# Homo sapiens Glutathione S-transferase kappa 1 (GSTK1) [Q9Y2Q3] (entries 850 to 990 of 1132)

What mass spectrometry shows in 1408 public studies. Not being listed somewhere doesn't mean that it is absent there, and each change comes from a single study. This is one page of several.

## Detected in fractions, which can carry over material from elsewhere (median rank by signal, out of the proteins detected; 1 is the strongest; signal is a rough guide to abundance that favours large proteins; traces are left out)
liver, microsomes: no. 630 of 3800 (1 study)
myeloma plasma cells, cell surface: no. 470 of 2000 (1 study)
pancreatic cancer cell lines, cell surface: no. 630 of 3600 (1 study)
DOK cells, migrasomes: no. 500 of 2300 (1 study)
fibroblasts, nucleus: no. 890 of 6600 (1 study)
fibroblasts, nucleus (Homo sapiens with Murine respirovirus): no. 900 of 6600 (1 study)
MIA PaCa-2 cells, soluble fraction: no. 510 of 2000 (1 study)
HEK293 cells, exported nanoparticle-condensate complexes: no. 580 of 2500 (1 study)
MDA-MB-231 cells, nucleus: no. 790 of 4600 (1 study)
trophectoderm stem cells, nanovesicles: no. 530 of 2100 (1 study)
HEK293T cells, REEP5-positive ER membrane vesicles: no. 710 of 3700 (1 study)
lung, soluble fraction: no. 570 of 2300 (1 study)
skin, amyloid fibril extract: no. 530 of 1900 (1 study)
foreskin fibroblasts, cytoplasm: no. 950 of 5900 (1 study)
U2OS cells, mitochondria-enriched membranes: no. 780 of 3900 (1 study)
MDS-L cells, nucleus: no. 620 of 2400 (1 study)
U2OS cells, mitochondrial membranes: no. 760 of 3600 (1 study)
brain, sarkosyl-insoluble fraction: no. 670 of 2500 (1 study)
kidney organoids, extracellular matrix: no. 810 of 3500 (1 study)
LAPC-4 cells, extracellular vesicles: no. 1000 of 5600 (1 study)
HEK293 cells, polysome fractions 9-10: no. 760 of 2900 (1 study)
Caco-2 cells, membranes: no. 740 of 2600 (1 study)
IMR-90 cells, insoluble fraction: no. 1300 of 7300 (1 study)
IMR-90 cells, soluble fraction: no. 1300 of 7100 (1 study)
K562 cells, lysosomes: no. 930 of 3700 (1 study)
HEK293 cells, mitochondria: no. 900 of 3400 (5 studies, 300 to 1400)
MDA-MB-231 cells, membranes: no. 1000 of 4300 (1 study)
KE-37 cells, centrosomes: no. 870 of 3000 (1 study)
spinal cord, synaptoneurosomes: no. 1200 of 5500 (1 study)
HCT116 cells, membranes: no. 1000 of 3800 (1 study)
HEK293T cells, microsomes: no. 1400 of 6400 (1 study)
iPSC-derived cardiac fibroblast matrix, decellularized extracellular matrix: no. 1300 of 5700 (1 study)
bronchial epithelial cells, mucus: no. 1100 of 4000 (1 study)
A549 cells, late endosomes (Homo sapiens with Influenza A virus): no. 1600 of 7200 (1 study)
NLF cells, plasma membrane: no. 1300 of 4300 (1 study)
kidney organoids, cellular fraction: no. 1200 of 4100 (1 study)
neuroblastoma xenograft, plasma membrane: no. 1300 of 4500 (1 study)
cerebral cortex, microvessels: no. 1600 of 6100 (1 study)

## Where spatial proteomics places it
peroxisome: MRC-5 cells, HEK293 cells, U2OS cells, THP-1 cells

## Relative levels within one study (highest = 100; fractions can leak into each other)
large intestine cancer cell lines 100, pancreas cancer cell lines 68, ovary cancer cell lines 68, biliary tract cancer cell lines 65, down to soft tissue cancer cell lines 29
SK-BR-3 cells 100, HCC70 cells 98, HCC1937 cells 72, HCC1187 cells 65, down to LCC2 cells 35
HCC1937 cells 100, HCC2157 cells 73, MDA-MB-468 cells 72, MDA-MB-231 cells 44, down to MDA-MB-453 cells 34
hepatocytes 100, Kupffer cells 54, hepatic stellate cells 11, liver sinusoidal endothelial cells 6
foreskin fibroblasts 100, embryoid bodies 27, induced pluripotent stem cells 17
HT-29 cells 100, RKO cells 30, induced pluripotent stem cells 12
foreskin fibroblasts 100, embryoid bodies 48, embryonic stem cells 33
foreskin fibroblasts 100, embryoid bodies 74, embryonic stem cells 27
BEL-1 cells cell surface 100, EBV B lymphoblastoid cells cell surface 48, RS4;11 cells cell surface 27, REH cells cell surface 15
MM1 cells 100, Kasumi-1 cells 97, ML-2 cells 92, PL-21 cells 90, down to SET-2 cells 16
SK-MEL-3 cells 100, G-361 cells 48, SH-4 cells 47, A375 cells 26, down to SK-MEL-1 cells 19
TALL-104 cells 100, TANOUE cells 83, PEER cells 65, Kasumi-10 cells 62, down to RPMI-8402 cells 10
TT cells 100, SU.86.86 cells 66, KYSE-270 cells 44, COR-L24 cells 34
AsPC-1 cells 100, Hs 766T cells 48, PL45 cells 27, MIA PaCa-2 cells 17
foreskin fibroblasts 100, 2102Ep cells 25, embryonic stem cells 19
HUVEC 100, iPSC-derived endothelial cells 97, induced pluripotent stem cells 16
fractions of trophectoderm stem cells: nanovesicles 100, whole 42, extracellular vesicles 14
SK-N-AS cells 100, CAL-33 cells 43, Jurkat cells 37, HEK293T cells 32
SNU-387 cells 100, PLC/PRF/5 cells 76, HuH-1 cells 61, HepG2 cells 52, down to HLE cells 24
SK-MEL-2 cells 100, A431 cells 87, MCF7 cells 84, NCI-H1975 cells 80, down to LPS141 cells 25
AsPC-1 cells 100, HPAC cells 54, SW1990 cells 22, MIA PaCa-2 cells 20, down to PANC-1 cells 15
SNU-387 cells 100, PLC/PRF/5 cells 76, HuH-1 cells 62, HepG2 cells 52, down to HLE cells 24
NCI-H1975 cells culture medium 100, NCI-H1437 cells culture medium 57, NCI-H23 cells culture medium 22
GIN31 cells membranes 100, astrocytes membranes 73, GIN8 cells membranes 51, GIN28 cells membranes 35
KURAMOCHI cells 100, OVSAHO cells 98, CaOV3 cells 81, SK-OV-3 cells 40, down to NIH:OVCAR-3 cells 23
gastric tumor tissue 100, gastric tumor tissue immune cells 44, gastric tumor stroma 26
fractions of neural stem cells: cytosol 100, whole 89, nucleus 37
K562 cells 100, MOLM-16 cells 76, NOMO-1 cells 32
MCF10A cells 100, MDA-MB-231 cells 66, BT-549 cells 47
fractions of HEK293T cells: REEP5-positive ER membrane vesicles 100, microsomes 46, whole 31
fractions of MDA-MB-231 cells: motile vesicles 100, blebbisomes 58, large extracellular vesicles 10, small extracellular vesicles 4

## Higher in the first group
6 Gy irradiation (48 h) vs untreated, in PBRM1 knockout cells [human 1BR3-hTERT immortalized fibroblasts]: 1.8× (n=2)
long-term zinc treatment vs untreated [human 22Rv1 prostate cancer cells]: 1.5× (n=3)
PeS-9 (4 µM, 4 h) vs DMSO vehicle [human 22Rv1 prostate cancer cells]: 1.6× (n=3)
22Rv1 prostate cancer cells vs benign RWPE-1 cells, both in MEM [human 22Rv1 prostate cancer cells vs human RWPE-1 benign prostate epithelial cells]: 1.8× (n=3)
gefitinib (48 h) vs untreated, both with control siRNA [human A431 epidermoid carcinoma cells]: 1.4× (n=3)
MDM2 knockout vs non-targeting control, both infected with SARS-CoV-2 [human A549 lung adenocarcinoma cells expressing ACE2 and H2B-mRFP, infected with SARS-CoV-2]: 1.6× (n=4)
interferon alpha (500 U/mL, 16 h) vs untreated, in eGFP-expressing cells [human A549 cells with doxycycline-induced expression of a V5-tagged protein]: 1.8× (n=3)
IFN-beta deltaS13 10x vs mock [human A549 lung epithelial cells carrying an ISG15-promoter Renilla reporter (AIR cells)]: 1.6× (n=3)
osteogenic induction for 14 days vs growth medium (day 0), mock control cells [human ASC/TERT1 adipose-derived mesenchymal stem cells carrying an empty vector]: 2.5× (n=3)
osteogenic induction for 14 days vs growth medium (day 0), control shRNA cells [human ASC/TERT1 adipose-derived mesenchymal stem cells carrying a control shRNA vector]: 3.2× (n=3)
interferon-gamma vs untreated [immortalized fetal human astrocytes (SV40)]: 1.9× (n=3)
adipogenic differentiation (14 days) vs undifferentiated [human bone marrow-derived mesenchymal stromal cells expanded in culture]: 2.6× (n=5)
interferon gamma vs untreated [cultured human brain endothelial cells]: 1.6× (n=3)
triple-negative breast tumor vs matched adjacent non-tumor tissue [surgically resected breast tissue from patients with triple-negative breast cancer]: 1.8× (n=9)
TWS119 (7 µmol/L) vs DMSO [chronically stimulated human primary CD8+ T cells expanded in culture]: 1.7× (n=3)
IKKα knockout vs wild type [human colorectal cancer patient-derived organoid cells]: 2.3× (n=3)
p62 knockdown vs control shRNA [cultured human cancer cells carrying mutant p53 R273H]: 1.7× (n=2)
p53 and p62 double knockdown vs control shRNA [cultured human cancer cells carrying mutant p53 R273H]: 1.6× (n=2)
STM METTL3 inhibitor vs DMSO [cultured human cells]: 1.6× (n=4)
30 days of differentiation vs undifferentiated stem cells [human neocortex-derived neuroepithelial stem cell cultures]: 2× (n=3)
60 days of differentiation vs undifferentiated stem cells [human neocortex-derived neuroepithelial stem cell cultures]: 1.9× (n=3)
120 days of differentiation vs undifferentiated stem cells [human neocortex-derived neuroepithelial stem cell cultures]: 2.6× (n=2)
rosiglitazone vs solvent control [adipocytes differentiated in culture from stromal vascular fraction cells of human subcutaneous adipose tissue]: 3× (n=7)
embryoid bodies vs iPSCs [embryoid bodies differentiated from human hi12 iPSCs vs human hi12 induced pluripotent stem cells]: 1.5× (n=3)
embryoid body differentiation vs undifferentiated stem cells [embryoid bodies differentiated from human H9 embryonic stem cells vs human H9 embryonic stem cells]: 1.5× (n=3)
embryoid body differentiation vs undifferentiated stem cells [embryoid bodies differentiated from human HS980 embryonic stem cells vs human HS980 embryonic stem cells]: 2.7× (n=3)
toxic epidermal necrolysis vs healthy skin [pan-cytokeratin-positive keratinocytes laser-microdissected from FFPE skin biopsies of people]: 1.6× (n=5)
doxycycline-induced EWSR1-FLI1 knockdown vs untreated [human EW-7 Ewing sarcoma cells with doxycycline-inducible EWSR1-FLI1 shRNA]: 1.7× (n=3)
neoplastic parenchyma vs histologically healthy acinar parenchyma [microdissected parenchymal regions of pancreas from pancreatic ductal adenocarcinoma patients]: 2.6× (n=9)
YRDC knockdown vs control knockdown, both in high threonine medium [human GSC456 glioblastoma stem cells]: 1.3× (n=4)
USP18 knockout vs wild type, both treated with IFN [human HAP1 cells]: 1.6× (n=3)
IFNγ vs untreated [human HAP1 wild-type cells]: 1.9× (n=3)
gefitinib-resistant HCC827/GR vs parental HCC827 [human HCC827 lung adenocarcinoma cells]: 4.2× (n=3)
MRPS27 knockout vs wild type [human HEK293 cells]: 1.6× (n=4)
ATP5MG-tFT vs ILE-Deg-tFT expression [human HEK293 Flp-In T-REx cells]: 1.6× (n=4)
day 12 of hepatogenic differentiation vs day 0 undifferentiated [human induced pluripotent stem cells undergoing hepatogenic differentiation]: 12× (n=4)
day 12 of HC3X differentiation vs day 0 undifferentiated [human induced pluripotent stem cells undergoing hepatogenic differentiation]: 21× (n=4)
day 20 of HC3X differentiation vs day 0 undifferentiated [human induced pluripotent stem cells undergoing hepatogenic differentiation]: 36× (n=4)
testosterone, follistatin and myokine cocktail combined vs untreated [human embryonic stem cell-derived skeletal muscle myotubes (GENEA016 line) differentiated in culture]: 1.7× (n=3)
narciclasine (24 h) vs DMSO [human HMC3 microglial cells]: 1.8× (n=3)
Torin2 (24 h) vs DMSO [human HMC3 microglial cells]: 1.9× (n=3)
CD44 siRNA knockdown vs control [human Hs578T breast cancer cells]: 1.3× (n=3)
PHD2 and GSTP1 double knockout vs control [human HT29 colorectal cancer cells]: 1.6× (n=3)
ionizing radiation-induced senescence vs proliferating cells [human hTERT RPE-1 retinal pigment epithelial cells]: 2× (n=4)
day 7 vs day 0 of differentiation [human imBMEP-A immortalized bone marrow erythroid progenitor cells]: 1.6× (n=8)
replicative senescent vs proliferative [NP-40-insoluble fraction of human IMR90 lung fibroblasts]: 1.8× (n=4)
replicative senescent vs proliferative, both ATP-supplemented [NP-40-insoluble fraction of human IMR90 lung fibroblasts]: 1.7× (n=4)
replicative senescent vs proliferative [NP-40-soluble fraction of human IMR90 lung fibroblasts]: 1.5× (n=4)
replicative senescent vs proliferative, both ATP-supplemented [NP-40-soluble fraction of human IMR90 lung fibroblasts]: 1.6× (n=4)
replicative senescent vs proliferative [total lysate of human IMR90 lung fibroblasts]: 1.6× (n=4)
Inflachromene (5 days) vs untreated [proliferative early-passage human IMR90 lung fibroblasts]: 2.1× (n=3)
serum starvation (0.01% FBS, 1 day) vs complete medium [proliferative early-passage human IMR90 lung fibroblasts]: 1.6× (n=3)
replicative senescence vs proliferative cells [human IMR90 lung fibroblasts]: 1.6× (n=4)
replicative senescence vs proliferative [human IMR90 lung fibroblasts]: 1.6× (n=4)
replicative senescence vs proliferative, both treated with 8 uM Bortezomib for 4 h [human IMR90 lung fibroblasts]: 1.6× (n=4)
induced hepatocytes vs iPSCs, both control [induced hepatocytes differentiated from human iPSCs in culture vs human induced pluripotent stem cells]: 21× (n=5)
day 2 vs day 0 of neuronal differentiation [H9 human embryonic stem cells differentiating into induced neurons by NGN2 induction]: 2.1× (n=2)
day 4 vs day 0 of neuronal differentiation [H9 human embryonic stem cells differentiating into induced neurons by NGN2 induction]: 2.3× (n=2)
day 6 vs day 0 of neuronal differentiation [H9 human embryonic stem cells differentiating into induced neurons by NGN2 induction]: 2.4× (n=2)
day 8 vs day 0 of neuronal differentiation [H9 human embryonic stem cells differentiating into induced neurons by NGN2 induction]: 2.7× (n=2); this study has 3 more such comparisons
day 7 of neuronal induction vs undifferentiated iPSCs [human iPSC-derived cells carrying doxycycline-inducible NGN2, cultured feeder-free]: 1.7× (n=3)
day 14 of neuronal induction vs undifferentiated iPSCs [human iPSC-derived cells carrying doxycycline-inducible NGN2, cultured feeder-free]: 1.7× (n=3)
aneurysm tissue without thrombus vs control aorta [infrarenal abdominal aorta tissue from human adults]: 4.9× (n=5)
day 60 vs day 5 of maturation, wild type [human iPSC-derived cardiomyocytes]: 7.1× (n=3)
day 60 vs day 5 of maturation, cTnC D65A mutant [human iPSC-derived cardiomyocytes]: 3.7× (n=3)
iPSC-derived endothelial cells (day 21) vs undifferentiated iPSCs [human iPSC-derived endothelial cells vs human induced pluripotent stem cells]: 6.4× (n=3)
day 17 of differentiation vs day 0 [human induced pluripotent stem cells differentiated into keratinocytes in culture]: 5.9× (n=5)
day 3 of neuronal differentiation vs undifferentiated iPSCs [human KOLF2.1J iPSCs differentiated into neurons in culture]: 1.6× (n=5)
day 3 vs day 0 of doxycycline-induced NGN3 differentiation [human NGN3-inducible iPSC-derived neurons (NGN3m line) differentiated in culture]: 1.6× (n=3)
day 5 vs day 0 of doxycycline-induced NGN3 differentiation [human NGN3-inducible iPSC-derived neurons (NGN3m line) differentiated in culture]: 2.4× (n=3)
day 7 of differentiation vs day 0 iPSCs [human Ff-I01 iPSCs differentiated into hepatocyte-like cells in 2D culture]: 1.6× (n=3)